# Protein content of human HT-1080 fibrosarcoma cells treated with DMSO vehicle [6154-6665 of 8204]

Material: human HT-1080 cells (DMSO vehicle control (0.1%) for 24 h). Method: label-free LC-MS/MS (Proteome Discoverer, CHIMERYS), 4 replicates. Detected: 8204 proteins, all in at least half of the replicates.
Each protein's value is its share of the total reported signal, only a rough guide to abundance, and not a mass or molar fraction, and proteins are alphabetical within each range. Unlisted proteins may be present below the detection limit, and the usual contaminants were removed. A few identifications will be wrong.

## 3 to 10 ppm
  Adrenocortical dysplasia protein homolog (ACD)
  Actin, cytoplasmic 1 (ACTB)
  Actin, cytoplasmic 2 (ACTG1)
  1-acyl-sn-glycerol-3-phosphate acyltransferase beta (AGPAT2)
  UDP-N-acetylglucosamine transferase subunit ALG13 (ALG13)
  Centrosome-associated protein ALMS1 (ALMS1)
  Ankyrin repeat domain-containing protein 46 (ANKRD46)
  Adenine nucleotide translocase lysine N-methyltransferase (ANTKMT)
  AP-3 complex subunit mu-2 (AP3M2)
  AP-4 complex subunit epsilon-1 (AP4E1)
  AP-4 complex subunit sigma-1 (AP4S1)
  Rho GTPase-activating protein 30 (ARHGAP30)
  AT-rich interactive domain-containing protein 3A (ARID3A)
  Arrestin domain-containing protein 1 (ARRDC1)
  Single-strand DNA endonuclease ASTE1 (ASTE1)
  Potassium-transporting ATPase alpha chain 2 (ATP12A)
  Golgin-45 (BLZF1)
  BLOC-1-related complex subunit 5 (BORCS5)
  BLOC-1-related complex subunit 6 (BORCS6)
  Serine hydrolase BPHL (BPHL)
  Bromodomain-containing protein 9 (BRD9)
  Mitotic checkpoint serine/threonine-protein kinase BUB1 (BUB1)
  Mitochondrial protein C2orf69 (C2orf69)
  Guided entry of tail-anchored proteins factor CAMLG (CAMLG)
  3-oxoacyl-[acyl-carrier-protein] reductase (CBR4)
  Coiled-coil domain-containing protein 9 (CCDC9)
  Cyclin-D1-binding protein 1 (CCNDBP1)
  Cerebellar degeneration-related protein 2 (CDR2)
  Centromere protein K (CENPK)
  Centromere protein M (CENPM)
  Centromere protein S (CENPS)
  Centromere protein T (CENPT)
  Creatine kinase U-type, mitochondrial (CKMT1A)
  Dual specificity protein kinase CLK2 (CLK2)
  Metal transporter CNNM4 (CNNM4)
  COMM domain-containing protein 5 (COMMD5)
  Ubiquinone biosynthesis monooxygenase COQ6, mitochondrial (COQ6)
  Casein kinase I isoform gamma-3 (CSNK1G3)
  Carboxy-terminal domain RNA polymerase II polypeptide A small phosphatase 1 (CTDSP1)
  Cytochrome b5 reductase 4 (CYB5R4)
  DNA fragmentation factor subunit beta (DFFB)
  Polyprenol dehydrogenase (DHRSX)
  Rho GTPase-activating protein 7 (DLC1)
  Dynein axonemal heavy chain 10 (DNAH10)
  Probable C-mannosyltransferase DPY19L4 (DPY19L4)
  Denticleless protein homolog (DTL)
  Dystrobrevin alpha (DTNA)
  Protein FAM193A (FAM193A)
  Protein farnesyltransferase subunit beta (FNTB)
  FAD-dependent oxidoreductase domain-containing protein 2 (FOXRED2)
  Fucose-1-phosphate guanylyltransferase (FPGT)
  Non-lysosomal glucosylceramidase (GBA2)
  Glycolipid transfer protein (GLTP)
  Glutathione peroxidase 2 (GPX2)
  Phospholipid hydroperoxide glutathione peroxidase GPX4 (GPX4)
  General transcription factor IIH subunit 5 (GTF2H5)
  Serine/threonine-protein kinase haspin (HASPIN)
  Adenosine 5'-monophosphoramidase HINT3 (HINT3)
  SWI/SNF-related matrix-associated actin-dependent regulator of chromatin subfamily E member 1-related (HMG20B)
  Homeobox protein Hox-B9 (HOXB9)
  Little elongation complex subunit 2 (ICE2)
  Immunoglobulin superfamily member 1 (IGSF1)
  Inhibitor of growth protein 2 (ING2)
  Inositol hexakisphosphate kinase 1 (IP6K1)
  Interferon-stimulated gene 20 kDa protein (ISG20)
  Isochorismatase domain-containing protein 2 (ISOC2)
  Integral membrane protein 2C (ITM2C)
  Jerky protein homolog (JRK)
  Katanin p60 ATPase-containing subunit A-like 1 (KATNAL1)
  Kelch repeat and BTB domain-containing protein 4 (KBTBD4)
  Lysine-specific demethylase 6A (KDM6A)
  Kinesin-like protein KIF18B (KIF18B)
  Krueppel-like factor 16 (KLF16)
  Inactive histone-lysine N-methyltransferase 2E (KMT2E)
  Krev interaction trapped protein 1 (KRIT1)
  Serine/threonine-protein kinase LATS1 (LATS1)
  Ligand-dependent corepressor (LCOR)
  Leucine-zipper-like transcriptional regulator 1 (LZTR1)
  MAP kinase-activated protein kinase 3 (MAPKAPK3)
  MAU2 chromatid cohesion factor homolog (MAU2)
  Protein MCM10 homolog (MCM10)
  Mucolipin-1 (MCOLN1)
  E3 ubiquitin-protein ligase MIB2 (MIB2)
  ER membrane protein complex subunit 5 (MMGT1)
  Vacuolar fusion protein MON1 homolog B (MON1B)
  Ras-related protein M-Ras (MRAS)
  Male-specific lethal 1 homolog (MSL1)
  Unconventional myosin-Id (MYO1D)
  Glutamine-dependent NAD(+) synthetase (NADSYN1)
  H/ACA ribonucleoprotein complex non-core subunit NAF1 (NAF1)
  Neurocalcin-delta (NCALD)
  Nuclear receptor coactivator 6 (NCOA6)
  Nuclear distribution protein nudE-like 1 (NDEL1)
  Atrial natriuretic peptide receptor 2 (NPR2)
  Oxidation resistance protein 1 (OXR1)
  PAN2-PAN3 deadenylation complex subunit PAN3 (PAN3)
  Protein mono-ADP-ribosyltransferase PARP10 (PARP10)
  PAS domain-containing serine/threonine-protein kinase (PASK)
  Pterin-4-alpha-carbinolamine dehydratase (PCBD1)
  PCNA-associated factor (PCLAF)
  Pecanex-like protein 3 (PCNX3)
  Cone cGMP-specific 3',5'-cyclic phosphodiesterase subunit alpha' (PDE6C)
  [Pyruvate dehydrogenase (acetyl-transferring)] kinase isozyme 3, mitochondrial (PDK3)
  PHD finger protein 21A (PHF21A)
  Phosphatidylinositol N-acetylglucosaminyltransferase subunit A (PIGA)
  Phospholipid transfer protein (PLTP)
  Plexin-A2 (PLXNA2)
  Plexin-B1 (PLXNB1)
  DNA polymerase epsilon subunit 4 (POLE4)
  Apoptosis-stimulating of p53 protein 1 (PPP1R13B)
  tRNA pseudouridine synthase Pus10 (PUS10)
  Queuosine 5'-phosphate N-glycosylase/hydrolase (QNG1)
  CAAX prenyl protease 2 (RCE1)
  Transcription factor RelB (RELB)
  RNA exonuclease 1 homolog (REXO1)
  Ras and Rab interactor 2 (RIN2)
  Ribonuclease H1 (RNASEH1)
  Store-operated calcium entry-associated regulatory factor (SARAF)
  Scinderin (SCIN)
  Selenocysteine insertion sequence-binding protein 2 (SECISBP2)
  Protein sel-1 homolog 3 (SEL1L3)
  Selenide, water dikinase 2 (SEPHS2)
  Plasma serine protease inhibitor (SERPINA5)
  SEC14 domain and spectrin repeat-containing protein 1 (SESTD1)
  SH2B adapter protein 1 (SH2B1)
  SH3 and PX domain-containing protein 2A (SH3PXD2A)
  Solute carrier family 35 member B1 (SLC35B1)
  Adenosine 3'-phospho 5'-phosphosulfate transporter 2 (SLC35B3)
  Cyclic GMP-AMP phosphodiesterase SMPDL3A (SMPDL3A)
  Spindle and centriole-associated protein 1 (SPICE1)
  Serine/arginine-rich splicing factor 8 (SRSF8)
  Sulfiredoxin-1 (SRXN1)
  Microtubule nucleation factor SSNA1 (SSNA1)
  Serine/threonine-protein kinase STK11 (STK11)
  Sushi domain-containing protein 5 (SUSD5)
  Histone-lysine N-methyltransferase SUV39H1 (SUV39H1)
  Transcriptional adapter 1 (TADA1)
  Transcription initiation factor TFIID subunit 10 (TAF10)
  TBC1 domain family member 10A (TBC1D10A)
  Transcription factor 7-like 2 (TCF7L2)
  Teneurin-4 (TENM4)
  Telomerase protein component 1 (TEP1)
  Tigger transposable element-derived protein 2 (TIGD2)
  TLC domain-containing protein 4 (TLCD4)
  BTB/POZ domain-containing adapter for CUL3-mediated RhoA degradation protein 2 (TNFAIP1)
  TP53-regulated inhibitor of apoptosis 1 (TRIAP1)
  Short transient receptor potential channel 4-associated protein (TRPC4AP)
  Teashirt homolog 3 (TSHZ3)
  Pre-rRNA-processing protein TSR2 homolog (TSR2)
  Tetratricopeptide repeat protein 7A (TTC7A)
  Thioredoxin domain-containing protein 16 (TXNDC16)
  Protein unc-13 homolog B (UNC13B)
  Ubiquitin carboxyl-terminal hydrolase 22 (USP22)
  Vacuolar ATPase assembly protein VMA22 (VMA22)
  WW domain-binding protein 4 (WBP4)
  WD repeat and coiled-coil-containing protein (WDCP)
  WD repeat and FYVE domain-containing protein 3 (WDFY3)
  WD repeat-containing protein 7 (WDR7)
  WD repeat-containing protein 81 (WDR81)
  Zinc finger FYVE domain-containing protein 1 (ZFYVE1)
  Zinc fingers and homeoboxes protein 2 (ZHX2)
  Zinc finger protein with KRAB and SCAN domains 1 (ZKSCAN1)
  Zinc finger protein 131 (ZNF131)
  Zinc finger protein 462 (ZNF462)
  Zinc finger protein 574 (ZNF574)
  Zinc finger protein 740 (ZNF740)
  Zinc-regulated GTPase metalloprotein activator 1B (ZNG1B)

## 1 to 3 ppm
  ATP-binding cassette sub-family C member 3 (ABCC3)
  Alpha/beta hydrolase domain-containing protein 17B (ABHD17B)
  Actin-binding LIM protein 1 (ABLIM1)
  Peroxisomal acyl-coenzyme A oxidase 2 (ACOX2)
  Acetyl-coenzyme A synthetase 2-like, mitochondrial (ACSS1)
  Actin maturation protease (ACTMAP)
  Zinc finger protein AEBP2 (AEBP2)
  AFG1-like ATPase (AFG1L)
  Angiogenic factor with G patch and FHA domains 1 (AGGF1)
  Angiotensinogen (AGT)
  AFG2-interacting ribosome maturation factor (AIRIM)
  Aldo-keto reductase family 1 member C3 (AKR1C3)
  Anaphase-promoting complex subunit 16 (ANAPC16)
  Mineralization regulator ANKH (ANKH)
  Ankyrin repeat and SAM domain-containing protein 1A (ANKS1A)
  AP-1 complex subunit sigma-3 (AP1S3)
  AP-4 complex subunit beta-1 (AP4B1)
  AP-4 complex subunit mu-1 (AP4M1)
  AP-5 complex subunit beta-1 (AP5B1)
  AT-rich interactive domain-containing protein 5B (ARID5B)
  Aryl hydrocarbon receptor nuclear translocator (ARNT)
  Beclin 1-associated autophagy-related key regulator (ATG14)
  Atrophin-1 (ATN1)
  V-type proton ATPase subunit B, kidney isoform (ATP6V1B1)
  Aurora kinase C (AURKC)
  Beta-1,4-galactosyltransferase 4 (B4GALT4)
  Beta-1,4-galactosyltransferase 5 (B4GALT5)
  B-cell CLL/lymphoma 7 protein family member B (BCL7B)
  Biogenesis of lysosome-related organelles complex 1 subunit 1 (BLOC1S1)
  Biogenesis of lysosome-related organelles complex 1 subunit 4 (BLOC1S4)
  Zinc finger protein basonuclin-1 (BNC1)
  Zinc finger protein basonuclin-2 (BNC2)
  BCL2/adenovirus E1B 19 kDa protein-interacting protein 2 (BNIP2)
  Bcl-2-related ovarian killer protein (BOK)
  BolA-like protein 3 (BOLA3)
  Biotinidase (BTD)
  Uncharacterized protein C14orf119 (C14orf119)
  UPF0235 protein C15orf40 (C15orf40)
  Protein C1orf43 (C1orf43)
  Uncharacterized protein C1orf50 (C1orf50)
  Bombesin receptor-activated protein C6orf89 (C6orf89)
  Uncharacterized protein C9orf40 (C9orf40)
  Chromobox protein homolog 2 (CBX2)
  Collagen and calcium-binding EGF domain-containing protein 1 (CCBE1)
  Macrosialin (CD68)
  HLA class II histocompatibility antigen gamma chain (CD74)
  Codanin-1 (CDAN1)
  Cell division cycle-associated protein 3 (CDCA3)
  Cyclin-dependent kinase 4 inhibitor C (CDKN2C)
  Centromere protein P (CENPP)
  Centromere protein Q (CENPQ)
  Centrosomal protein of 170 kDa protein B (CEP170B)
  Cocaine esterase (CES2)
  Choline dehydrogenase, mitochondrial (CHDH)
  Choline kinase alpha (CHKA)
  Carbohydrate sulfotransferase 12 (CHST12)
  Cytosolic iron-sulfur assembly component 3 (CIAO3)
  Calcium and integrin-binding protein 1 (CIB1)
  Cyclin-dependent kinases regulatory subunit 1 (CKS1B)
  Dual specificity protein kinase CLK1 (CLK1)
  Consortin (CNST)
  Cytochrome c oxidase assembly protein COX19 (COX19)
  CREB-regulated transcription coactivator 2 (CRTC2)
  CST complex subunit CTC1 (CTC1)
  Cytochrome P450 2S1 (CYP2S1)
  Cytochrome P450 2U1 (CYP2U1)
  Cytohesin-2 (CYTH2)
  Discoidin, CUB and LCCL domain-containing protein 1 (DCBLD1)
  Epithelial discoidin domain-containing receptor 1 (DDR1)
  C-myc promoter-binding protein (DENND4A)
  Desumoylating isopeptidase 1 (DESI1)
  Deubiquitinase DESI2 (DESI2)
  Dehydrogenase/reductase SDR family member 13 (DHRS13)
  ATP synthase subunit s, mitochondrial (DMAC2L)
  DNA replication ATP-dependent helicase/nuclease DNA2 (DNA2)
  Protein kintoun (DNAAF2)
  Dynamin-3 (DNM3)
  Histone-lysine N-methyltransferase, H3 lysine-79 specific (DOT1L)
  Dipeptidyl peptidase 8 (DPP8)
  Protein C-mannosyl-transferase DPY19L3 (DPY19L3)
  tRNA-uridine aminocarboxypropyltransferase 1 (DTWD1)
  E3 ubiquitin-protein ligase DZIP3 (DZIP3)
  EEF1AKMT4-ECE2 readthrough transcript protein (EEF1AKMT4-ECE2)
  Bis(5'-adenosyl)-triphosphatase ENPP4 (ENPP4)
  Ectonucleoside triphosphate diphosphohydrolase 2 (ENTPD2)
  Epoxide hydrolase 4 (EPHX4)
  Epsin-2 (EPN2)
  ETS translocation variant 3 (ETV3)
  Fas apoptotic inhibitory molecule 1 (FAIM)
  Protein FAM204A (FAM204A)
  Probable fibrosin-1 (FBRS)
  F-box/LRR-repeat protein 19 (FBXL19)
  F-box/SPRY domain-containing protein 1 (FBXO45)
  F-box/WD repeat-containing protein 5 (FBXW5)
  FYVE, RhoGEF and PH domain-containing protein 1 (FGD1)
  Four and a half LIM domains protein 3 (FHL3)
  FLYWCH family member 2 (FLYWCH2)
  Forkhead box protein J3 (FOXJ3)
  Fucose mutarotase (FUOM)
  GDP-fucose protein O-fucosyltransferase 4 (FUT11)
  Transcription factor GATA-6 (GATA6)
  GRB10-interacting GYF protein 1 (GIGYF1)
  Golgi-associated plant pathogenesis-related protein 1 (GLIPR2)
  Glucocorticoid modulatory element-binding protein 1 (GMEB1)
  Guanine nucleotide-binding protein subunit beta-like protein 1 (GNB1L)
  EKC/KEOPS complex subunit GON7 (GON7)
  RAB6-interacting golgin (GORAB)
  G-protein coupled receptor family C group 5 member C (GPRC5C)
  G protein-regulated inducer of neurite outgrowth 1 (GPRIN1)
  Protein Aster-B (GRAMD1B)
  Glutathione S-transferase C-terminal domain-containing protein (GSTCD)
  Glutathione S-transferase theta-1 (GSTT1)
  Glutathione S-transferase theta-2 (GSTT2)
  G2 and S phase-expressed protein 1 (GTSE1)
  Beta-glucuronidase (GUSB)
  HAUS augmin-like complex subunit 7 (HAUS7)
  Histone deacetylase 7 (HDAC7)
  Haloacid dehalogenase-like hydrolase domain-containing protein 3 (HDHD3)
  HEAT repeat-containing protein 5A (HEATR5A)
  DNA helicase B (HELB)
  Homocysteine-responsive endoplasmic reticulum-resident ubiquitin-like domain member 1 protein (HERPUD1)
  Homogentisate 1,2-dioxygenase (HGD)
  Putative HLA class I histocompatibility antigen, alpha chain H (HLA-H)
  Biotin--protein ligase (HLCS)
  HMG domain-containing protein 4 (HMGXB4)
  BLOC-2 complex member HPS5 (HPS5)
  Heat shock factor protein 1 (HSF1)
  Serine protease HTRA1 (HTRA1)
  Putative hydroxypyruvate isomerase (HYI)
  DNA-binding protein inhibitor ID-1 (ID1)
  Interferon-induced transmembrane protein 3 (IFITM3)
  Intraflagellar transport protein 20 homolog (IFT20)
  Intraflagellar transport protein 56 (IFT56)
  Intraflagellar transport protein 70B (IFT70B)
  Interleukin-13 receptor subunit alpha-1 (IL13RA1)
  INO80 complex subunit B (INO80B)
  Type II inositol 1,4,5-trisphosphate 5-phosphatase (INPP5B)
  Dynein regulatory complex protein 11 (IQCA1)
  Iron-responsive element-binding protein 2 (IREB2)
  KICSTOR complex protein ITFG2 (ITFG2)
  Integrin beta-1-binding protein 1 (ITGB1BP1)
  Inositol-trisphosphate 3-kinase B (ITPKB)
  Protein Jade-3 (JADE3)
  Junctional cadherin 5-associated protein (JCAD)
  Jerky protein homolog-like (JRKL)
  KN motif and ankyrin repeat domain-containing protein 4 (KANK4)
  KAT8 regulatory NSL complex subunit 2 (KANSL2)
  Histone acetyltransferase KAT5 (KAT5)
  Histone acetyltransferase KAT6B (KAT6B)
  Kelch repeat and BTB domain-containing protein 7 (KBTBD7)
  BTB/POZ domain-containing protein KCTD15 (KCTD15)
  BTB/POZ domain-containing protein KCTD5 (KCTD5)
  Uncharacterized protein KIAA0930 (KIAA0930)
  Small kinetochore-associated protein (KNSTRN)
  Ligand-dependent nuclear receptor corepressor-like protein (LCORL)
  LIM domain-binding protein 1 (LDB1)
  LIM domain kinase 1 (LIMK1)
  LLGL scribble cell polarity complex component 2 (LLGL2)
  Lysosomal cobalamin transport escort protein LMBD1 (LMBRD1)
  G-protein coupled receptor-associated protein LMBRD2 (LMBRD2)
  Lipase maturation factor 1 (LMF1)
  Phosphatidate phosphatase LPIN1 (LPIN1)
  Phosphatidate phosphatase LPIN3 (LPIN3)
  Leucine-rich repeats and immunoglobulin-like domains protein 1 (LRIG1)
  Leucine-rich repeat-containing protein 14 (LRRC14)
  Leucine-rich repeat-containing protein 42 (LRRC42)
  Melanoma-associated antigen 6 (MAGEA6)
  Glycoprotein endo-alpha-1,2-mannosidase (MANEA)
  Amine oxidase [flavin-containing] B (MAOB)
  Mitogen-activated protein kinase 9 (MAPK9)
  Membrane-bound transcription factor site-1 protease (MBTPS1)
  Magnesium-dependent phosphatase 1 (MDP1)
  Male-enhanced antigen 1 (MEA1)
  Histone-lysine N-methyltransferase MECOM (MECOM)
  Mediator of RNA polymerase II transcription subunit 10 (MED10)
  Mediator of RNA polymerase II transcription subunit 21 (MED21)
  Mediator of RNA polymerase II transcription subunit 26 (MED26)
  Mediator of RNA polymerase II transcription subunit 30 (MED30)
  Tyrosine-protein kinase Mer (MERTK)
  Uroporphyrinogen-III synthase (Mgu)
  Mitochondrial dynamics protein MIEF1 (MIEF1)
  MAP kinase-interacting serine/threonine-protein kinase 1 (MKNK1)
  Mpv17-like protein 2 (MPV17L2)
  Metallothionein-2 (MT2A)
  Methionyl-tRNA formyltransferase, mitochondrial (MTFMT)
  Myotubularin-related protein 10 (MTMR10)
  Myc proto-oncogene protein (MYC)
  Myosin-11 (MYH11)
  Myoneurin (MYNN)
  Myopalladin (MYPN)
  Myelin regulatory factor (MYRF)
  SOSS complex subunit B2 (NABP1)
  SOSS complex subunit B1 (NABP2)
  N-acylneuraminate-9-phosphatase (NANP)
  Neurobeachin-like protein 1 (NBEAL1)
  Nuclear receptor coactivator 2 (NCOA2)
  Nuclear receptor coactivator 4 (NCOA4)
  Endonuclease 8-like 2 (NEIL2)
  Sialidase-3 (NEU3)
  NF-kappa-B inhibitor alpha (NFKBIA)
  NF-kappa-B inhibitor epsilon (NFKBIE)
  Uncharacterized protein NKAPD1 (NKAPD1)
  Carboxyl-terminal PDZ ligand of neuronal nitric oxide synthase protein (NOS1AP)
  Palmitoleoyl-protein carboxylesterase NOTUM (NOTUM)
  Nuclear receptor subfamily 2 group F member 6 (NR2F6)
  Iron-sulfur cluster transfer protein NUBPL (NUBPL)
  Dehydrodolichyl diphosphate synthase complex subunit NUS1 (NUS1)
  Overexpressed in colon carcinoma 1 protein (OCC1)
  Metalloendopeptidase OMA1, mitochondrial (OMA1)
  Oxysterol-binding protein-related protein 1 (OSBPL1A)
  Platelet-activating factor acetylhydrolase 2, cytoplasmic (PAFAH2)
  Pannexin-1 (PANX1)
  Pappalysin-1 (PAPPA)
  Protein mono-ADP-ribosyltransferase PARP12 (PARP12)
  Pterin-4-alpha-carbinolamine dehydratase 2 (PCBD2)
  Polycomb group RING finger protein 5 (PCGF5)
  Polycomb group RING finger protein 6 (PCGF6)
  Platelet-derived growth factor C (PDGFC)
  Protein PET100 homolog, mitochondrial (PET100)
  Phosphatase and actin regulator 2 (PHACTR2)
  PHD finger protein 12 (PHF12)
  Pleckstrin homology-like domain family B member 3 (PHLDB3)
  Phytanoyl-CoA dioxygenase, peroxisomal (PHYH)
  E3 SUMO-protein ligase PIAS4 (PIAS4)
  Phosphatidylinositol 4,5-bisphosphate 3-kinase catalytic subunit delta isoform (PIK3CD)
  Membrane-associated tyrosine- and threonine-specific cdc2-inhibitory kinase (PKMYT1)
  Pleckstrin homology domain-containing family F member 1 (PLEKHF1)
  Phospholipid scramblase 3 (PLSCR3)
  Calcium-independent phospholipase A2-gamma (PNPLA8)
  DNA-directed RNA polymerase III subunit RPC7 (POLR3G)
  Protein phosphatase 1D (PPM1D)
  Protein phosphatase 1 regulatory subunit 35 (PPP1R35)
  Serine/threonine-protein phosphatase 2A catalytic subunit beta isoform (PPP2CB)
  cAMP-dependent protein kinase catalytic subunit beta (PRKACB)
  Serine/threonine-protein kinase D1 (PRKD1)
  Serine/threonine-protein kinase D3 (PRKD3)
  Vitamin K-dependent protein S (PROS1)
  Proline and serine-rich protein 2 (PROSER2)
  Receptor-type tyrosine-protein phosphatase S (PTPRS)
  Receptor-type tyrosine-protein phosphatase U (PTPRU)
  Peptidyl-tRNA hydrolase (PTRH1)
  Cell cycle checkpoint protein RAD1 (RAD1)
  Cell cycle checkpoint protein RAD17 (RAD17)
  Helicase ARIP4 (RAD54L2)
  RB-associated KRAB zinc finger protein (RBAK)
  Putative ribosome-binding factor A, mitochondrial (RBFA)
  Retinoblastoma-like protein 2 (RBL2)
  Receptor expression-enhancing protein 3 (REEP3)
  Ral guanine nucleotide dissociation stimulator-like 2 (RGL2)
  RAB6A-GEF complex partner protein 2 (RGP1)
  Chaperone Ric-8B (RIC8B)
  2-iminobutanoate/2-iminopropanoate deaminase (RIDA)
  E3 ubiquitin-protein ligase RLIM (RLIM)
  2-5A-dependent ribonuclease (RNASEL)
  Rho-related GTP-binding protein RhoE (RND3)
  E3 ubiquitin-protein ligase Arkadia (RNF111)
  E3 ubiquitin-protein ligase RNF168 (RNF168)
  E3 ubiquitin-protein ligase RNF6 (RNF6)
  Ribonuclease P protein subunit p14 (RPP14)
  Ribosomal protein S6 kinase alpha-5 (RPS6KA5)
  Rotatin (RTTN)
  Protein SCAI (SCAI)
  Protein-associating with the carboxyl-terminal domain of ezrin (SCYL3)
  Semaphorin-3C (SEMA3C)
  Sestrin-2 (SESN2)
  Histone-lysine N-methyltransferase SETMAR (SETMAR)
  Small glutamine-rich tetratricopeptide repeat-containing protein beta (SGTB)
  E3 ubiquitin-protein ligase SHPRH (SHPRH)
  Protein Shroom1 (SHROOM1)
  SID1 transmembrane family member 2 (SIDT2)
  SIN3-HDAC complex-associated factor (SINHCAF)
  NAD-dependent protein deacetylase sirtuin-2 (SIRT2)
  Homeobox protein SIX4 (SIX4)
  Ski oncogene (SKI)
  Sialin (SLC17A5)
  Excitatory amino acid transporter 1 (SLC1A3)
  Solute carrier family 25 member 44 (SLC25A44)
  Solute carrier family 2, facilitated glucose transporter member 10 (SLC2A10)
  GDP-fucose transporter 1 (SLC35C1)
  Solute carrier family 35 member F6 (SLC35F6)
  Zinc transporter ZIP11 (SLC39A11)
  Solute carrier family 49 member 4 (SLC49A4)
  Sodium- and chloride-dependent GABA transporter 3 (SLC6A11)
  Guanine nucleotide exchange protein SMCR8 (SMCR8)
  SNF-related serine/threonine-protein kinase (SNRK)
  Transcription factor Sp2 (SP2)
  Signal peptide peptidase-like 2A (SPPL2A)
  Sterol regulatory element-binding protein 2 (SREBF2)
  Serglycin (SRGN)
  Serine racemase (SRR)
  StAR-related lipid transfer protein 3 (STARD3)
  STEAP1 protein (STEAP1)
  Transcription factor SPT20 homolog (SUPT20H)
  Synaptogyrin-1 (SYNGR1)
  Protein SYS1 homolog (SYS1)
  Synaptotagmin-like protein 2 (SYTL2)
  T-box transcription factor TBX3 (TBX3)
  Transcription elongation factor A protein-like 4 (TCEAL4)
  Transcriptional enhancer factor TEF-1 (TEAD1)
  Telomeric repeat-binding factor 1 (TERF1)
  Peroxynitrite isomerase THAP4 (THAP4)
  Transmembrane protein 143 (TMEM143)
  Transmembrane protein 184C (TMEM184C)
  Transmembrane protein 208 (TMEM208)
  Mechanosensitive cation channel TMEM63A (TMEM63A)
  Tumor necrosis factor alpha-induced protein 2 (TNFAIP2)
  Tumor necrosis factor alpha-induced protein 8 (TNFAIP8)
  Tumor necrosis factor alpha-induced protein 8-like protein 1 (TNFAIP8L1)
  Trinucleotide repeat-containing gene 18 protein (TNRC18)
  Tenascin-X (TNXB)
  Torsin-2A (TOR2A)
  TOX high mobility group box family member 2 (TOX2)
  Protein-tyrosine sulfotransferase 2 (TPST2)
  Trafficking protein particle complex subunit 10 (TRAPPC10)
  Tripartite motif-containing protein 2 (TRIM2)
  E3 ubiquitin-protein ligase TRIM4 (TRIM4)
  E3 ubiquitin-protein ligase TRIM41 (TRIM41)
  tRNA:m(4)X modification enzyme TRM13 homolog (TRMT13)
  tRNA 2'-phosphotransferase 1 (TRPT1)
  Golgi apparatus membrane protein TVP23 homolog B (TVP23B)
  Ubiquitin-like protein 3 (UBL3)
  Uridine-cytidine kinase 1 (UCK1)
  Protein unc-119 homolog A (UNC119)
  Uridine phosphorylase 1 (UPP1)
  Vasorin (VASN)
  Intermembrane lipid transfer protein VPS13D (VPS13D)
  Serine/threonine-protein kinase VRK3 (VRK3)
  GATOR2 complex protein WDR24 (WDR24)
  WD repeat-containing protein 54 (WDR54)
  WD repeat, SAM and U-box domain-containing protein 1 (WDSUB1)
  Zinc finger and BTB domain-containing protein 2 (ZBTB2)
  Zinc finger and BTB domain-containing protein 43 (ZBTB43)
  Zinc finger CCCH domain-containing protein 8 (ZC3H8)
  Zinc finger CCCH-type antiviral protein 1-like (ZC3HAV1L)
  Zinc finger E-box-binding homeobox 2 (ZEB2)
  AN1-type zinc finger protein 5 (ZFAND5)
  Zinc finger homeobox protein 4 (ZFHX4)
  Zinc fingers and homeoboxes protein 1 (ZHX1)
  Zinc fingers and homeoboxes protein 3 (ZHX3)
  Zinc finger protein 143 (ZNF143)
  Zinc finger protein 24 (ZNF24)
  Zinc finger protein 445 (ZNF445)
  Zinc finger protein 595 (ZNF595)
  Zinc finger protein 668 (ZNF668)
  Zinc finger protein 787 (ZNF787)